Title: Alpha-dystroglycan (APZ42_034018), Daphnia magna

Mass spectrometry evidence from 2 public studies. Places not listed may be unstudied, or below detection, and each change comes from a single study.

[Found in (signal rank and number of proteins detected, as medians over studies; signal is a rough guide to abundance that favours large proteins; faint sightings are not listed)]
- whole organism  #1100 of 2300 (1 study)
- whole body  #2200 of 4400 (1 study)
- gut  #2400 of 5000 (1 study)